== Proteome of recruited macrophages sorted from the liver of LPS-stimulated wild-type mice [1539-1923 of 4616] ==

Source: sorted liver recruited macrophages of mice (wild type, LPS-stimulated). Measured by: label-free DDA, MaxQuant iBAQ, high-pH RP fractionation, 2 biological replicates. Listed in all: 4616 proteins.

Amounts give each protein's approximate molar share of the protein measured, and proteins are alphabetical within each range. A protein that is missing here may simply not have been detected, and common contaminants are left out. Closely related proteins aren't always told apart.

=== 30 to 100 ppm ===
gene_name	accession	name
Abhd11	Q8K4F5	sn-1-specific diacylglycerol lipase ABHD11
Abhd5	Q9DBL9	1-acylglycerol-3-phosphate O-acyltransferase ABHD5
Abhd6	Q8R2Y0	Monoacylglycerol lipase ABHD6
Abi3	Q8BYZ1	ABI gene family member 3
Abr	Q5SSL4	Active breakpoint cluster region-related protein
Acin1	Q9JIX8	Apoptotic chromatin condensation inducer in the nucleus
Acot8	P58137	Acyl-coenzyme A thioesterase 8
Actr1b	Q8R5C5	Beta-centractin
Adam17	Q9Z0F8	Disintegrin and metalloproteinase domain-containing protein 17
Add1	Q9QYC0	Alpha-adducin
Aga	Q64191	N(4)-(beta-N-acetylglucosaminyl)-L-asparaginase
Agpat1	O35083	1-acyl-sn-glycerol-3-phosphate acyltransferase alpha
Aifm2	Q8BUE4	Ferroptosis suppressor protein 1
Akr7a2	Q8CG76	Aflatoxin B1 aldehyde reductase member 2
Alg1	Q921Q3	Chitobiosyldiphosphodolichol beta-mannosyltransferase
Alg2	Q9DBE8	Alpha-1,3/1,6-mannosyltransferase ALG2
Anpep	P97449	Aminopeptidase N
Ap1m1	P35585	AP-1 complex subunit mu-1
Ap1s1/Ap1s2	P61967	AP-1 complex subunit sigma-1A
Apobr	Q8VBT6	Apolipoprotein B receptor
Apoo	Q9DCZ4	MICOS complex subunit Mic26
Arhgap17	Q3UIA2	Rho GTPase-activating protein 17
Arhgef2	Q60875	Rho guanine nucleotide exchange factor 2
Asgr2	P24721	Asialoglycoprotein receptor 2
Atic	Q9CWJ9	Bifunctional purine biosynthesis protein ATIC
Atp13a1	Q9EPE9	Endoplasmic reticulum transmembrane helix translocase
Baz1b	Q9Z277	Tyrosine-protein kinase BAZ1B
Bcas2	Q9D287	Pre-mRNA-splicing factor SPF27
Bet1l	O35153	BET1-like protein
Bloc1s5	Q8R015	Biogenesis of lysosome-related organelles complex 1 subunit 5
Blvrb	Q923D2	Flavin reductase (NADPH)
Borcs7	Q9CRC6	BLOC-1-related complex subunit 7
Bphl	Q8R164	Serine hydrolase BPHL
C2cd2l	Q80X80	Phospholipid transfer protein C2CD2L
Ccar1	Q8CH18	Cell division cycle and apoptosis regulator protein 1
Ccdc127	Q3TC33	Coiled-coil domain-containing protein 127
Ccdc22	Q9JIG7	Coiled-coil domain-containing protein 22
Ccdc51	Q3URS9	Mitochondrial potassium channel
Cd163	Q2VLH6	Scavenger receptor cysteine-rich type 1 protein M130
Cdk5rap3	Q99LM2	CDK5 regulatory subunit-associated protein 3
Celf2	Q9Z0H4	CUGBP Elav-like family member 2
Ces1f	Q91WU0	Carboxylesterase 1F
Chchd6	Q91VN4	MICOS complex subunit Mic25
Chia	Q91XA9	Acidic mammalian chitinase
Chmp2a	Q9DB34	Charged multivesicular body protein 2a
Clcn7	O70496	H(+)/Cl(-) exchange transporter 7
Clec2d	Q91V08	C-type lectin domain family 2 member D
Clec4g	Q8BNX1	C-type lectin domain family 4 member G
Cln3	Q61124	Battenin
Cmtm7	Q9ESD6	CKLF-like MARVEL transmembrane domain-containing protein 7
Cnbp	P53996	CCHC-type zinc finger nucleic acid binding protein
Cnp	P16330	2',3'-cyclic-nucleotide 3'-phosphodiesterase
Col1a1	P11087	Collagen alpha-1(I) chain
Commd3	Q63829	COMM domain-containing protein 3
Commd5	Q8R395	COMM domain-containing protein 5
Commd6	Q3V4B5	COMM domain-containing protein 6
Comtd1	Q8BIG7	Catechol O-methyltransferase domain-containing protein 1
Copb2	O55029	Coatomer subunit beta'
Coq5	Q9CXI0	2-methoxy-6-polyprenyl-1,4-benzoquinol methylase, mitochondrial
Coq9	Q8K1Z0	Ubiquinone biosynthesis protein COQ9, mitochondrial
Crat	P47934	Carnitine O-acetyltransferase
Crip1	P63254	Cysteine-rich protein 1
Csf1r	P09581	Macrophage colony-stimulating factor 1 receptor
Ctnna1	P26231	Catenin alpha-1
Cyp27a1	Q9DBG1	Sterol 26-hydroxylase, mitochondrial
Cyp2c23	E9Q5K4	Cytochrome P450 2C44
Cyp2c40	P56657	Cytochrome P450 2C40
Cyp2c70	Q91W64	Cytochrome P450 2C70
Cyp3a13	Q64464	Cytochrome P450 3A13
Cyp51a1	Q8K0C4	Lanosterol 14-alpha demethylase
Dab2	P98078	Disabled homolog 2
Dap3	Q9ER88	Small ribosomal subunit protein mS29
Dars1	Q922B2	Aspartate--tRNA ligase, cytoplasmic
Dctn1	O08788	Dynactin subunit 1
Dctn4	Q8CBY8	Dynactin subunit 4
Ddi2	A2ADY9	Protein DDI1 homolog 2
Ddrgk1	Q80WW9	DDRGK domain-containing protein 1
Ddx21	Q9JIK5	Nucleolar RNA helicase 2
Dglucy	Q8BH86	D-glutamate cyclase, mitochondrial
Dguok	Q9QX60	Deoxyguanosine kinase, mitochondrial
Dnm1l	Q8K1M6	Dynamin-1-like protein
Dock10	Q8BZN6	Dedicator of cytokinesis protein 10
Dock8	Q8C147	Dedicator of cytokinesis protein 8
Dpp7	Q9ET22	Dipeptidyl peptidase 2
Dr1	Q91WV0	Protein Dr1
Dram2	Q9CR48	DNA damage-regulated autophagy modulator protein 2
Edc4	Q3UJB9	Enhancer of mRNA-decapping protein 4
Efr3a	Q8BG67	Protein EFR3 homolog A
Egfr	Q01279	Epidermal growth factor receptor
Eif3e	P60229	Eukaryotic translation initiation factor 3 subunit E
Eif3g	Q9Z1D1	Eukaryotic translation initiation factor 3 subunit G
Eif3i	Q9QZD9	Eukaryotic translation initiation factor 3 subunit I
Eif3l	Q8QZY1	Eukaryotic translation initiation factor 3 subunit L
Endod1	Q8C522	Endonuclease domain-containing 1 protein
Ephx2	P34914	Bifunctional epoxide hydrolase 2
Esam	Q925F2	Endothelial cell-selective adhesion molecule
Exog	Q8C163	Nuclease EXOG, mitochondrial
Faah	O08914	Fatty-acid amide hydrolase 1
Fam107b	Q3TGF2	Protein FAM107B
Fam241a	Q9CZL2	Uncharacterized protein FAM241A
Fbn1	Q61554	Fibrillin-1
Fbxl20	Q9CZV8	F-box/LRR-repeat protein 20
Fcgr1	P26151	High affinity immunoglobulin gamma Fc receptor I
Fcgr4	A0A0B4J1G0	Low affinity immunoglobulin gamma Fc region receptor III-A
Flot1	O08917	Flotillin-1
Fmo2	Q8K2I3	Dimethylaniline monooxygenase [N-oxide-forming] 2
Fpr2	O88536	Formyl peptide receptor 2
G3bp1	P97855	Ras GTPase-activating protein-binding protein 1
G6pc3	Q6NSQ9	Glucose-6-phosphatase 3
Galnt2	Q6PB93	Polypeptide N-acetylgalactosaminyltransferase 2
Gars1	Q9CZD3	Glycine--tRNA ligase
Ghdc	Q99J23	GH3 domain-containing protein
Gimap4	Q99JY3	GTPase IMAP family member 4
Glo1	Q9CPU0	Lactoylglutathione lyase
Glul	P15105	Glutamine synthetase
Glyr1	Q922P9	Cytokine-like nuclear factor N-PAC
Gmfb	Q9CQI3	Glia maturation factor beta
Gmfg	Q9ERL7	Glia maturation factor gamma
Gna11	P21278	Guanine nucleotide-binding protein subunit alpha-11
Gns	Q8BFR4	N-acetylglucosamine-6-sulfatase
Gosr1	O88630	Golgi SNAP receptor complex member 1
Gpaa1	Q9WTK3	GPI-anchor transamidase component GPAA1
Gpd1	P13707	Glycerol-3-phosphate dehydrogenase [NAD(+)], cytoplasmic
Gramd4	Q8CB44	GRAM domain-containing protein 4
Gtpbp8	Q9CY28	GTP-binding protein 8
Gulo	P58710	L-gulonolactone oxidase
Hdgf	P51859	Hepatoma-derived growth factor
Hibch	Q8QZS1	3-hydroxyisobutyryl-CoA hydrolase, mitochondrial
Hint3	Q9CPS6	Adenosine 5'-monophosphoramidase HINT3
Hip1	Q8VD75	Huntingtin-interacting protein 1
Hsd17b2	P51658	Estradiol 17-beta-dehydrogenase 2
Hsd3b7	Q9EQC1	3 beta-hydroxysteroid dehydrogenase type 7
Hsdl1	Q8BTX9	Inactive hydroxysteroid dehydrogenase-like protein 1
Hspa1a/Hspa1b	Q61696	Heat shock 70 kDa protein 1A
Hspg2	Q05793	Basement membrane-specific heparan sulfate proteoglycan core protein
Iah1	Q9DB29	Isoamyl acetate-hydrolyzing esterase 1 homolog
Ifi35	Q9D8C4	Interferon-induced 35 kDa protein homolog
Iigp1	Q9QZ85	Interferon-inducible GTPase 1
Iqgap2	Q3UQ44	Ras GTPase-activating-like protein IQGAP2
Irgm1	Q60766	Immunity-related GTPase family M protein 1
Isca2	Q9DCB8	Iron-sulfur cluster assembly 2 homolog, mitochondrial
Iscu	Q9D7P6	Iron-sulfur cluster assembly enzyme ISCU
Ist1	Q9CX00	IST1 homolog
Itga1	Q3V3R4	Integrin alpha-1
Itga5	P11688	Integrin alpha-5
Itm2b	O89051	Integral membrane protein 2B
Itpr2	Q9Z329	Inositol 1,4,5-trisphosphate-gated calcium channel ITPR2
Ivd	Q9JHI5	Isovaleryl-CoA dehydrogenase, mitochondrial
Jup	Q02257	Junction plakoglobin
Kars1	Q99MN1	Lysine--tRNA ligase
Kpna4	O35343	Importin subunit alpha-3
Lasp1	Q61792	LIM and SH3 domain protein 1
Lclat1	Q3UN02	Lysocardiolipin acyltransferase 1
Ldah	Q8BVA5	Lipid droplet-associated hydrolase
Letmd1	Q924L1	LETM1 domain-containing protein 1
Lims1	Q99JW4	LIM and senescent cell antigen-like-containing domain protein 1
Lmbrd1	Q8K0B2	Lysosomal cobalamin transport escort protein LMBD1
Lpp	Q8BFW7	Lipoma-preferred partner homolog
Lrrc25	Q8K1T1	Leucine-rich repeat-containing protein 25
Lsm2	O35900	U6 snRNA-associated Sm-like protein LSm2
Luc7l	Q9CYI4	Putative RNA-binding protein Luc7-like 1
Ly6c1/Ly6c2	P0CW02	Lymphocyte antigen 6C1
Lypla1	P97823	Acyl-protein thioesterase 1
Lypla2	Q9WTL7	Acyl-protein thioesterase 2
Magt1	Q9CQY5	Dolichyl-diphosphooligosaccharide--protein glycosyltransferase subunit MAGT1
Mapk1	P63085	Mitogen-activated protein kinase 1
Marco	Q60754	Macrophage receptor MARCO
Mat1a	Q91X83	S-adenosylmethionine synthase isoform type-1
Mat2a	Q3THS6	S-adenosylmethionine synthase isoform type-2
Mcu	Q3UMR5	Calcium uniporter protein, mitochondrial
Mertk	Q60805	Tyrosine-protein kinase Mer
Metap2	O08663	Methionine aminopeptidase 2
Mical1	Q8VDP3	[F-actin]-monooxygenase MICAL1
Mix23	Q8R3Q6	Protein MIX23
Mlycd	Q99J39	Malonyl-CoA decarboxylase, mitochondrial
Mmut	P16332	Methylmalonyl-CoA mutase, mitochondrial
Mpp1	P70290	55 kDa erythrocyte membrane protein
Mpv17	P19258	Mitochondrial inner membrane protein Mpv17
Mrpl13	Q9D1P0	Large ribosomal subunit protein uL13m
Mrpl19	Q9D338	Large ribosomal subunit protein bL19m
Mrpl27	Q99N92	Large ribosomal subunit protein bL27m
Mrpl30	Q9D7N6	Large ribosomal subunit protein uL30m
Mrpl41	Q9CQN7	Large ribosomal subunit protein mL41
Mrpl46	Q9EQI8	Large ribosomal subunit protein mL46
Mrpl49	Q9CQ40	Large ribosomal subunit protein mL49
Mrpl53	Q9D1H8	Large ribosomal subunit protein mL53
Mrps12	O35680	Small ribosomal subunit protein uS12m
Mrps14	Q9CR88	Small ribosomal subunit protein uS14m
Mrps2	Q924T2	Small ribosomal subunit protein uS2m
Mrps22	Q9CXW2	Small ribosomal subunit protein mS22
Mrps23	Q8VE22	Small ribosomal subunit protein mS23
Mrps24	Q9CQV5	Small ribosomal subunit protein uS3m
Mrps25	Q9D125	Small ribosomal subunit protein mS25
Mrps26	Q80ZS3	Small ribosomal subunit protein mS26
Mrps30	Q9D0G0	Large ribosomal subunit protein mL65
Mrps35	Q8BJZ4	Small ribosomal subunit protein mS35
Mrps9	Q9D7N3	Small ribosomal subunit protein uS9m
Mrrf	Q9D6S7	Ribosome-recycling factor, mitochondrial
Mta2	Q9R190	Metastasis-associated protein MTA2
Mtch1	Q791T5	Mitochondrial carrier homolog 1
Mttp	O08601	Microsomal triglyceride transfer protein large subunit
Myh10	Q61879	Myosin-10
Myo18a	Q9JMH9	Unconventional myosin-XVIIIa
Myo6	Q64331	Unconventional myosin-VI
Nckap1l	Q8K1X4	Nck-associated protein 1-like
Ndufa7	Q9Z1P6	NADH dehydrogenase [ubiquinone] 1 alpha subcomplex subunit 7
Ndufs7	Q9DC70	NADH dehydrogenase [ubiquinone] iron-sulfur protein 7, mitochondrial
Necap2	Q9D1J1	Adaptin ear-binding coat-associated protein 2
Nfkb1	P25799	Nuclear factor NF-kappa-B p105 subunit
Nherf1	P70441	Na(+)/H(+) exchange regulatory cofactor NHE-RF1
Niban2	Q8R1F1	Protein Niban 2
Ninj1	O70131	Ninjurin-1
Nipsnap3b	Q9CQE1	Protein NipSnap homolog 3B
Nln	Q91YP2	Neurolysin, mitochondrial
Nmt1	O70310	Glycylpeptide N-tetradecanoyltransferase 1
NP_001025038.1	NP_001025038.1	UDP glucuronosyltransferase 2 family, polypeptide B36 precursor
NP_001025108.1	NP_001025108.1	SEC14-like protein 3
NP_001028347.1	NP_001028347.1	ceroid-lipofuscinosis, neuronal 6
NP_001074830.1	NP_001074830.1	MOSC domain-containing protein 1, mitochondrial
NP_001156944.1	NP_001156944.1	cytochrome P450, family 2, subfamily d, polypeptide 22
NP_001192243.1	NP_001192243.1	signal transducer and activator of transcription 1 isoform 2
NP_031441.2	NP_031441.2	poly
NP_032427.2	NP_032427.2	integrin alpha-M isoform 2 precursor
NP_032476.2	NP_032476.2	kinesin light chain 1 isoform 1A
NP_032488.4	NP_032488.4	killer cell lectin-like receptor 2 isoform 2
NP_032950.1	NP_032950.1	cAMP-dependent protein kinase type II-alpha regulatory subunit
NP_033947.1	NP_033947.1	calpastatin
NP_034129.1	NP_034129.1	cytochrome P450 2B10 isoform 2 precursor
NP_034318.2	NP_034318.2	low affinity immunoglobulin gamma Fc region receptor III precursor
NP_035597.2	NP_035597.2	sepiapterin reductase
NP_038820.2	NP_038820.2	alpha-N-acetylglucosaminidase precursor
NP_061292.2	NP_061292.2	N-sulfoglucosamine sulfohydrolase precursor
NP_079967.1	NP_079967.1	signal recognition particle 72
NP_084363.2	NP_084363.2	NADH dehydrogenase [ubiquinone] flavoprotein 3, mitochondrial isoform 1
NP_085036.3	NP_085036.3	vacuolar protein sorting-associated protein 16 homolog
NP_112456.2	NP_112456.2	splicing factor 3B subunit 1
NP_659124.2	NP_659124.2	ras-related protein Rab-7L1
NP_705826.1	NP_705826.1	UDP-glucuronosyltransferase 2B10 precursor
NP_765986.3	NP_765986.3	aldo-keto reductase family 1, member B10
Nubpl	Q9CWD8	Iron-sulfur cluster transfer protein NUBPL
Nudt21	Q9CQF3	Cleavage and polyadenylation specificity factor subunit 5
Ola1	Q9CZ30	Obg-like ATPase 1
Opa3	Q505D7	Optic atrophy 3 protein homolog
Os9	Q8K2C7	Protein OS-9
Otub1	Q7TQI3	Ubiquitin thioesterase OTUB1
Oxsm	Q9D404	3-oxoacyl-[acyl-carrier-protein] synthase, mitochondrial
Oxsr1	Q6P9R2	Serine/threonine-protein kinase OSR1
Pafah1b1	P63005	Platelet-activating factor acetylhydrolase IB subunit beta
Pcmt1	P23506	Protein-L-isoaspartate(D-aspartate) O-methyltransferase
Pdap1	Q3UHX2	28 kDa heat- and acid-stable phosphoprotein
Pdcd10	Q8VE70	Programmed cell death protein 10
Pdia5	Q921X9	Protein disulfide-isomerase A5
Pdlim5	Q8CI51	PDZ and LIM domain protein 5
Pebp1	P70296	Phosphatidylethanolamine-binding protein 1
Pfdn5	Q9WU28	Prefoldin subunit 5
Picalm	Q7M6Y3	Phosphatidylinositol-binding clathrin assembly protein
Pigk	Q9CXY9	GPI-anchor transamidase
Pigt	Q8BXQ2	GPI-anchor transamidase component PIGT
Pirb	P97484	Paired immunoglobulin-like receptor B
Pitrm1	Q8K411	Presequence protease, mitochondrial
Pla2g4a	P47713	Cytosolic phospholipase A2
Pld3	O35405	5'-3' exonuclease PLD3
Plin3	Q9DBG5	Perilipin-3
Plod1	Q9R0E2	Procollagen-lysine,2-oxoglutarate 5-dioxygenase 1
Plpbp	Q9Z2Y8	Pyridoxal phosphate homeostasis protein
Plpp1	Q61469	Phospholipid phosphatase 1
Plscr1	Q9JJ00	Phospholipid scramblase 1
Plxnb2	B2RXS4	Plexin-B2
Pml	Q60953	Protein PML
Pmpcb	Q9CXT8	Mitochondrial-processing peptidase subunit beta
Pnn	O35691	Pinin
Ppil1	Q9D0W5	Peptidyl-prolyl cis-trans isomerase-like 1
Ppp1r8	Q8R3G1	Nuclear inhibitor of protein phosphatase 1
Prkaa1	Q5EG47	5'-AMP-activated protein kinase catalytic subunit alpha-1
Psip1	Q99JF8	PC4 and SFRS1-interacting protein
Psma2	P49722	Proteasome subunit alpha type-2
Psmc5	P62196	26S proteasome regulatory subunit 8
Psmd1	Q3TXS7	26S proteasome non-ATPase regulatory subunit 1
Psmd7	P26516	26S proteasome non-ATPase regulatory subunit 7
Ptgis	O35074	Prostacyclin synthase
Ptgr3	Q8BGC4	Prostaglandin reductase-3
Ptp4a1	Q63739	Protein tyrosine phosphatase type IVA 1
Ptpmt1	Q66GT5	Phosphatidylglycerophosphatase and protein-tyrosine phosphatase 1
Ptpn12	P35831	Tyrosine-protein phosphatase non-receptor type 12
Ptprj	Q64455	Receptor-type tyrosine-protein phosphatase eta
Puf60	Q3UEB3	Poly(U)-binding-splicing factor PUF60
Rad23b	P54728	UV excision repair protein RAD23 homolog B
Rap2a	Q80ZJ1	Ras-related protein Rap-2a
Rbm3	O89086	RNA-binding protein 3
Rbmxl1/Rbmx	Q91VM5	RNA binding motif protein, X-linked-like-1
Rcn1	Q05186	Reticulocalbin-1
Rdh11	Q9QYF1	Retinol dehydrogenase 11
Rdh14	Q9ERI6	Retinol dehydrogenase 14
Rell1	Q8K2J7	RELT-like protein 1
Retsat	Q64FW2	All-trans-retinol 13,14-reductase
Rexo2	Q9D8S4	Oligoribonuclease, mitochondrial
Rnaset2b/Rnaset2a	C0HKG6	Ribonuclease T2-B
Rpl34	Q9D1R9	Large ribosomal subunit protein eL34
Rps6ka3	P18654	Ribosomal protein S6 kinase alpha-3
Rsl1d1	Q8BVY0	Ribosomal L1 domain-containing protein 1
Rufy1	Q8BIJ7	RUN and FYVE domain-containing protein 1
Ruvbl2	Q9WTM5	RuvB-like 2
Safb2	Q80YR5	Scaffold attachment factor B2
Sap18	O55128	Histone deacetylase complex subunit SAP18
Saraf	Q8R3Q0	Store-operated calcium entry-associated regulatory factor
Sarnp	Q9D1J3	SAP domain-containing ribonucleoprotein
Sars1	P26638	Serine--tRNA ligase, cytoplasmic
Sash3	Q8K352	SAM and SH3 domain-containing protein 3
Saysd1	Q8K190	SAYSvFN domain-containing protein 1
Scfd1	Q8BRF7	Sec1 family domain-containing protein 1
Sec23b	Q9D662	Protein transport protein Sec23B
Sec31a	Q3UPL0	Protein transport protein Sec31A
Sgpp1	Q9JI99	Sphingosine-1-phosphate phosphatase 1
Shtn1	Q8K2Q9	Shootin-1
Sigmar1	O55242	Sigma non-opioid intracellular receptor 1
Sirt2	Q8VDQ8	NAD-dependent protein deacetylase sirtuin-2
Slc16a3	P57787	Monocarboxylate transporter 4
Slc25a51	Q5HZI9	Mitochondrial nicotinamide adenine dinucleotide transporter SLC25A51
Slc29a3	Q99P65	Equilibrative nucleoside transporter 3
Slc37a2	Q9WU81	Glucose-6-phosphate exchanger SLC37A2
Slc44a2	Q8BY89	Choline transporter-like protein 2
Slco1a1	Q9QXZ6	Solute carrier organic anion transporter family member 1A1
Smarca4	Q3TKT4	SWI/SNF-related matrix-associated actin-dependent regulator of chromatin subfamily A member 4
Smarcd2	Q99JR8	SWI/SNF-related matrix-associated actin-dependent regulator of chromatin subfamily D member 2
Smpd2	O70572	Sphingomyelin phosphodiesterase 2
Smu1	Q3UKJ7	WD40 repeat-containing protein SMU1
Snap29	Q9ERB0	Synaptosomal-associated protein 29
Snrpa	Q62189	U1 small nuclear ribonucleoprotein A
Snrpb2	Q9CQI7	U2 small nuclear ribonucleoprotein B''
Snrpd1	P62315	Small nuclear ribonucleoprotein Sm D1
Snx12	O70493	Sorting nexin-12
Snx2	Q9CWK8	Sorting nexin-2
Snx6	Q6P8X1	Sorting nexin-6
Spg21	Q9CQC8	Maspardin
Sqstm1	Q64337	Sequestosome-1
Srp14	P16254	Signal recognition particle 14 kDa protein
Steap4	Q923B6	Metalloreductase STEAP4
Stk24	Q99KH8	Serine/threonine-protein kinase 24
Strap	Q9Z1Z2	Serine-threonine kinase receptor-associated protein
Strn	O55106	Striatin
Stx3	Q64704	Syntaxin-3
Syvn1	Q9DBY1	E3 ubiquitin-protein ligase synoviolin
Tgfb1	P04202	Transforming growth factor beta-1 proprotein
Timd4	Q6U7R4	T-cell immunoglobulin and mucin domain-containing protein 4
Timm10b	Q9WV96	Mitochondrial import inner membrane translocase subunit Tim10 B
Timm17b	Q9Z0V7	Mitochondrial import inner membrane translocase subunit Tim17-B
Timm44	O35857	Mitochondrial import inner membrane translocase subunit TIM44
Tlr2	Q9QUN7	Toll-like receptor 2
Tlr7	P58681	Toll-like receptor 7
Tm6sf1	P58749	Transmembrane 6 superfamily member 1
Tmem120a	Q8C1E7	Transmembrane protein 120A
Tmem154	Q8C4Q9	Transmembrane protein 154
Tmem208	Q9CR96	Transmembrane protein 208
Tmem222	Q8BVA2	Transmembrane protein 222
Tmem41a	Q9D8U2	Transmembrane protein 41A
Tmem87a	Q8BXN9	Transmembrane protein 87A
Tom1	O88746	Target of Myb1 membrane trafficking protein
Tomm34	Q9CYG7	Mitochondrial import receptor subunit TOM34
Tomm70	Q9CZW5	Mitochondrial import receptor subunit TOM70
Tor1b	Q9ER41	Torsin-1B
Tor3a	Q9ER38	Torsin-3A
Tram1	Q91V04	Translocating chain-associated membrane protein 1
Trim25	Q61510	E3 ubiquitin/ISG15 ligase TRIM25
Trmt112	Q9DCG9	Multifunctional methyltransferase subunit TRM112-like protein
Tspan14	Q8QZY6	Tetraspanin-14
Tspan9	Q8BJU2	Tetraspanin-9
Tuba1c/Tuba8	P68373	Tubulin alpha-1C chain
Txnrd2	Q9JLT4	Thioredoxin reductase 2, mitochondrial
U2surp	Q6NV83	U2 snRNP-associated SURP motif-containing protein
Ube2g2	P60605	Ubiquitin-conjugating enzyme E2 G2
Ube2j1	Q9JJZ4	Ubiquitin-conjugating enzyme E2 J1
Ube2n	P61089	Ubiquitin-conjugating enzyme E2 N
Ubqln1	Q8R317	Ubiquilin-1
Ufsp2	Q99K23	Ufm1-specific protease 2
Ugp2	Q91ZJ5	UTP--glucose-1-phosphate uridylyltransferase
Unc119	Q9Z2R6	Protein unc-119 homolog A
Unc93b1	Q8VCW4	Protein unc-93 homolog B1
Usf1	Q61069	Upstream stimulatory factor 1
Uxs1	Q91XL3	UDP-glucuronic acid decarboxylase 1
Vac14	Q80WQ2	Protein VAC14 homolog
Vamp7	P70280	Vesicle-associated membrane protein 7
Vps26c	O35075	Vacuolar protein sorting-associated protein 26C
Vps33a	Q9D2N9	Vacuolar protein sorting-associated protein 33A
Vps4b	P46467	Vacuolar protein sorting-associated protein 4B
Was	P70315	Actin nucleation-promoting factor WAS